**Danio rerio rpl37 (Ribosomal protein L37)**

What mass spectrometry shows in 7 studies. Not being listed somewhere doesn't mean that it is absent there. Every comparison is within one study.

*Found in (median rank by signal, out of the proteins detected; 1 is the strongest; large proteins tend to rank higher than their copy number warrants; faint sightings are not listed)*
medulla oblongata | #400 of 580 (1 study)
larva | #1100 of 3700 (2 studies, 590 to 1600)
embryo | #1400 of 3800 (1 study)
liver | #1700 of 5200 (1 study)
PAC2 cells | #3100 of 6400 (1 study)
ventricle | #3300 of 5000 (1 study)